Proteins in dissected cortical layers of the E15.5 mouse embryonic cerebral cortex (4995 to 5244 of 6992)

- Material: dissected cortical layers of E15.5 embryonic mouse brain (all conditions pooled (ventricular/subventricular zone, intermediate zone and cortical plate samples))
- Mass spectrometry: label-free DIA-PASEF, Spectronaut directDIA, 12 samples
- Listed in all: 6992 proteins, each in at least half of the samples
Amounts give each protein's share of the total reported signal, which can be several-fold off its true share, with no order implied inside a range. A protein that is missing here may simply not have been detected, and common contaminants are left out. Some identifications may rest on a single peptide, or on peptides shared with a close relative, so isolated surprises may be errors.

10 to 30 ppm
RIKEN cDNA 6330403K07 gene (6330403K07Rik); ATP-binding cassette sub-family B member 10, mitochondrial (Abcb10); Broad substrate specificity ATP-binding cassette transporter ABCG2 (Abcg2); Protein ABHD13 (Abhd13); Actin-related protein 8 (Actr8); AKT-interacting protein (Aktip); N-acetylglucosamine-6-phosphate deacetylase (Amdhd2); Annexin A7 (Anxa7); ARL14 effector protein (Arl14ep); ADP-ribosylation factor-like protein 6 (Arl6); Armadillo-like helical domain-containing protein 3 (Armh3); Aspartate beta-hydroxylase domain-containing protein 2 (Asphd2); Autophagy-related protein 16-1 (Atg16l1); Phospholipid-transporting ATPase IB (Atp8a2); Lipid droplet-regulating VLDL assembly factor AUP1 (Aup1); Galactosylgalactosylxylosylprotein 3-beta-glucuronosyltransferase 3 (B3gat3); Beta-1,4 N-acetylgalactosaminyltransferase 1 (B4galnt1); BCAS3 microtubule associated cell migration factor (Bcas3); BET1 homolog (Bet1); Baculoviral IAP repeat-containing protein 2 (Birc2); Biogenesis of lysosome-related organelles complex 1 subunit 4 (Bloc1s4); bMERB domain-containing protein 1 (Bmerb1); Bromodomain-containing protein 7 (Brd7); Calcium/calmodulin-dependent protein kinase kinase 2 (Camkk2); Chromobox protein homolog 8 (Cbx8); Coiled-coil domain-containing protein 177 (Ccdc177); Coiled-coil domain-containing protein 186 (Ccdc186); Cerebral cavernous malformations protein 2 homolog (Ccm2); Cyclin-A2 (Ccna2).
CD99 antigen-like protein 2 (Cd99l2); Cyclin-dependent kinase 16 (Cdk16); Ceramide transfer protein (Cert1); Choline kinase alpha (Chka); Charged multivesicular body protein 2b (Chmp2b); Conserved oligomeric Golgi complex subunit 8 (Cog8); Carnitine O-palmitoyltransferase 1, liver isoform (Cpt1a); Death domain-containing protein CRADD (Cradd); Rootletin (Crocc); Cysteine sulfinic acid decarboxylase (Csad); Casein kinase I isoform gamma-2 (Csnk1g2); Chondroitin sulfate proteoglycan 4 (Cspg4); NADH-cytochrome b5 reductase 1 (Cyb5r1); Death domain-associated protein 6 (Daxx); mRNA-decapping enzyme 1B (Dcp1b); Deoxyribose-phosphate aldolase (Dera); ATP-dependent RNA helicase DHX8 (Dhx8); Divergent protein kinase domain 1A (Dipk1a); Disks large-associated protein 5 (Dlgap5); Diphthine methyl ester synthase (Dph5); D-aminoacyl-tRNA deacylase 2 (Dtd2); Probable E3 ubiquitin-protein ligase DTX3 (Dtx3); Dual specificity phosphatase 28 (Dusp28); Nondiscriminating glutamyl-tRNA synthetase EARS2, mitochondrial (Ears2); Polycomb protein EED (Eed); Eukaryotic translation initiation factor 2-alpha kinase 3 (Eif2ak3); Very long chain fatty acid elongase 5 (Elovl5); Ectonucleotide pyrophosphatase/phosphodiesterase family member 5 (Enpp5); Histone acetyltransferase p300 (Ep300).
Splicing factor ESS-2 homolog (Ess2); Exonuclease 3'-5' domain-containing protein 2 (Exd2); F-box only protein 10 (Fbxo10); Fibroblast growth factor 13 (Fgf13); FLYWCH family member 2 (Flywch2); Forkhead box protein O6 (Foxo6); Extracellular matrix organizing protein FRAS1 (Fras1); Fibroblast growth factor receptor substrate 2 (Frs2); pre-rRNA 2'-O-ribose RNA methyltransferase FTSJ3 (Ftsj3); GA-binding protein subunit beta-2 (Gabpb2); Glutamyl-tRNA(Gln) amidotransferase subunit C, mitochondrial (Gatc); GRIP and coiled-coil domain-containing protein 1 (Gcc1); Glycerophosphodiester phosphodiesterase domain-containing protein 5 (Gdpd5); DNA replication complex GINS protein PSF1 (Gins1); Alpha-galactosidase A (Gla); Dihydroxyacetone phosphate acyltransferase (Gnpat); Glutamate receptor ionotropic, kainate 3 (Grik3); Haloacid dehalogenase-like hydrolase domain-containing 5 (Hdhd5); Abasic site processing protein HMCES (Hmces); Homeodomain-only protein (Hopx); 3-keto-steroid reductase/17-beta-hydroxysteroid dehydrogenase 7 (Hsd17b7); Heat shock protein beta-7 (Hspb7); Huntingtin (Htt); Immunoglobulin superfamily member 21 (Igsf21); IQ motif and SEC7 domain-containing protein 1 (Iqsec1); Histone acetyltransferase KAT7 (Kat7); Kazrin (Kazn); E3 ubiquitin-protein ligase KCMF1 (Kcmf1); Small kinetochore-associated protein (Knstrn).
LanC-like protein 3 (Lancl3); LETM1 domain-containing protein 1 (Letmd1); Octanoyl-[acyl-carrier-protein]:protein N-octanoyltransferase LIPT2, mitochondrial (Lipt2); LIX1-like protein (Lix1l); Leucine-rich repeat and calponin homology domain-containing protein 1 (Lrch1); Leucine-rich repeat-containing protein 41 (Lrrc41); Mitogen-activated protein kinase 4 (Mapk4); Mediator of RNA polymerase II transcription subunit 7 (Med7); rRNA N(6)-adenosine-methyltransferase METTL5 (Mettl5); Muskelin (Mkln1); Transcriptional activator MN1 (Mn1); U3 small nucleolar ribonucleoprotein protein MPP10 (Mphosph10); Myelin protein zero-like protein 1 (Mpzl1); Large ribosomal subunit protein bL27m (Mrpl27); Large ribosomal subunit protein mL42 (Mrpl42); Large ribosomal subunit protein mL51 (Mrpl51); Small ribosomal subunit protein uS11m (Mrps11); Small ribosomal subunit protein uS17m (Mrps17); Myocardin-related transcription factor A (Mrtfa); Poly(A) RNA polymerase, mitochondrial (Mtpap); Metaxin (Mtx3); Matrix-remodeling-associated protein 7 (Mxra7); Unconventional myosin-IXa (Myo9a); Mitotic-spindle organizing protein 2 (Mzt2); NEDD4-binding protein 1 (N4bp1); NEDD4-binding protein 2 (N4bp2); Neuron navigator 3 (Nav3); Neural cell adhesion molecule 2 (Ncam2); Nuclear cap-binding protein subunit 3 (Ncbp3).
Neugrin (Ngrn); Nucleolar protein 10 (Nol10); NOP protein chaperone 1 (Nopchap1); Carboxyl-terminal PDZ ligand of neuronal nitric oxide synthase protein (Nos1ap); Nuclear receptor subfamily 2 group C member 2 (Nr2c2); Nuclear receptor-binding factor 2 (Nrbf2); Non-structural maintenance of chromosomes element 1 homolog (Nsmce1); Non-structural maintenance of chromosomes element 3 homolog (Nsmce3); Cancer-related nucleoside-triphosphatase homolog (Ntpcr); Nuclear valosin-containing protein-like (Nvl); Neuronal tyrosine-phosphorylated phosphoinositide-3-kinase adapter 1 (Nyap1); Oxysterol-binding protein-related protein 6 (Osbpl6); Oxidation resistance protein 1 (Oxr1); ATPase PAAT (Paat); PAS domain-containing serine/threonine-protein kinase (Pask); Protocadherin 9 (Pcdh9); cGMP-dependent 3',5'-cyclic phosphodiesterase (Pde2a); cGMP-specific 3',5'-cyclic phosphodiesterase (Pde5a); [Pyruvate dehydrogenase [acetyl-transferring]]-phosphatase 2, mitochondrial (Pdp2); Peroxisome assembly protein 26 (Pex26); Protein-glucosylgalactosylhydroxylysine glucosidase (Pgghg); Phagosome assembly factor 1 (Phaf1); Sesquipedalian-1 (Pheta1); Type 1 phosphatidylinositol 4,5-bisphosphate 4-phosphatase (Pip4p1); Type 2 phosphatidylinositol 4,5-bisphosphate 4-phosphatase (Pip4p2); Membrane-associated phosphatidylinositol transfer protein 2 (Pitpnm2); 1-phosphatidylinositol 4,5-bisphosphate phosphodiesterase beta-3 (Plcb3); 1-phosphatidylinositol 4,5-bisphosphate phosphodiesterase delta-1 (Plcd1); Calcium/calmodulin-dependent protein kinase type 1B (Pnck).
Probable thioesterase PNKD (Pnkd); Protein O-glucosyltransferase 2 (Poglut2); DNA-directed RNA polymerase I subunit RPA43 (Polr1f); Nuclear envelope pore membrane protein POM 121 (Pom121); PR domain zinc finger protein 8 (Prdm8); 5'-AMP-activated protein kinase subunit gamma-1 (Prkag1); Protein kinase C beta type (Prkcb); Prolyl-tRNA synthetase associated domain-containing protein 1 (Prorsd1); Pre-mRNA-splicing factor 38A (Prpf38a); Prostaglandin reductase 2 (Ptgr2); Transcriptional activator protein Pur-alpha (Pura); Periodic tryptophan protein 1 homolog (Pwp1); Periodic tryptophan protein 2 homolog (Pwp2); PWWP domain-containing DNA repair factor 3A (Pwwp3a); Uncharacterized protein KIAA1143 homolog (Q8K039); UPF0235 protein C15orf40 homolog (Q9CRC3); Ras-related protein Rab-11A (Rab11a); Rab3 GTPase-activating protein catalytic subunit (Rab3gap1); RAD51-associated protein 1 (Rad51ap1); Helicase ARIP4 (Rad54l2); Retinoic acid-induced protein 1 (Rai1); Ral GTPase-activating protein subunit alpha-2 (Ralgapa2); Ran-binding protein 10 (Ranbp10); RNA-binding protein 45 (Rbm45); Calcipressin-1 (Rcan1); 2-iminobutanoate/2-iminopropanoate deaminase (Rida); Regulator of MON1-CCZ1 complex (Rmc1); Ring finger protein 113A2 (Rnf113a2); E3 ubiquitin-protein ligase RNF31 (Rnf31).
Retinitis pigmentosa 9 protein homolog (rp9); Large ribosomal subunit protein uL30-like 1 (Rpl7l1); Ribosomal RNA processing protein 1 homolog B (Rrp1b); RING finger and SPRY domain-containing protein 1 (Rspry1); Serine/Arginine-related protein 53 (Rsrc1); Sterile alpha motif domain-containing protein 1 (Samd1); Splicing factor, arginine/serine-rich 19 (Scaf1); Secretory carrier-associated membrane protein 2 (Scamp2); Protein SDA1 homolog (Sdad1); 45 kDa calcium-binding protein (Sdf4); Heparan N-sulfatase (Sgsh); NAD-dependent protein deacylase sirtuin-6 (Sirt6); Zinc transporter 7 (Slc30a7); High affinity cationic amino acid transporter 1 (Slc7a1); SLIT and NTRK-like protein 2 (Slitrk2); Sorting nexin-17 (Snx17); Sorting nexin (Snx18); Sorting nexin-30 (Snx30); Transcription factor SOX-6 (Sox6); SPARC (Sparc); Protein spire homolog 1 (Spire1); Steroid receptor RNA activator 1 (Sra1); Calcium-responsive transactivator (Ss18l1); Suppressor of tumorigenicity 7 protein (St7); StAR-related lipid transfer protein 7, mitochondrial (Stard7); Syntaxin-binding protein 2 (Stxbp2); Syntaxin-binding protein 5 (Stxbp5); Sin3 histone deacetylase corepressor complex component SDS3 (Suds3); Sushi, von Willebrand factor type A, EGF and pentraxin domain-containing protein 1 (Svep1).
Small VCP/p97-interacting protein (Svip); Synaptotagmin-7 (Syt7); Transforming acidic coiled-coil-containing protein 1 (Tacc1); Tax1-binding protein 1 homolog (Tax1bp1); Ribosome quality control complex subunit TCF25 (Tcf25); Transcription factor E2-alpha (Tcf3); Alpha-globin transcription factor CP2 (Tfcp2); TGF-beta receptor type-1 (Tgfbr1); Transforming growth factor-beta receptor-associated protein 1 (Tgfbrap1); Bax inhibitor 1 (Tmbim6); Transmembrane protein 120A (Tmem120a); Transmembrane protein 132B (Tmem132b); Transmembrane protein 186 (Tmem186); Transmembrane protein 87A (Tmem87a); Trinucleotide repeat-containing gene 6B protein (Tnrc6b); DNA topoisomerase 2-alpha (Top2a); Trophoblast glycoprotein (Tpbg); Tubulin polymerization-promoting protein (Tppp); Tumor protein p63-regulated gene 1-like protein (Tprg1l); Trafficking protein particle complex subunit 10 (Trappc10); Trafficking protein particle complex subunit 14 (Trappc14); E3 ubiquitin-protein ligase TRIM35 (Trim35); Tetratricopeptide repeat protein 38 (Ttc38); Tubby protein (Tub); UDP-N-acetylhexosamine pyrophosphorylase (Uap1); Upstream stimulatory factor 2 (Usf2); Ubiquitin carboxyl-terminal hydrolase 38 (Usp38); Guanine nucleotide exchange factor VAV2 (Vav2); von Hippel-Lindau disease tumor suppressor (Vhl).
Vitamin K epoxide reductase complex subunit 1 (Vkorc1); Actin-binding protein WASF3 (Wasf3); tRNA (guanine-N(7)-)-methyltransferase non-catalytic subunit WDR4 (Wdr4); NEDD4-like E3 ubiquitin-protein ligase WWP2 (Wwp2); Transcriptional coactivator YAP1 (Yap1); YEATS domain-containing protein 4 (Yeats4); Transcriptional regulator Kaiso (Zbtb33); Endoribonuclease ZC3H12A (Zc3h12a/Zc3h12c/Zc3h12d); Zinc finger C4H2 domain-containing protein (Zc4h2); Palmitoyltransferase ZDHHC3 (Zdhhc3); Zinc finger MYM-type protein 3 (Zmym3); Zinc finger protein 219 (Znf219); Zinc finger protein 280C (Znf280c); E3 ubiquitin-protein ligase ZNF598 (Znf598); Cytoplasmic 60S subunit biogenesis factor ZNF622 (Znf622); Zinc finger HIT domain-containing protein 2 (Znhit2); Box C/D snoRNA protein 1 (Znhit6); Protein zwilch homolog (Zwilch).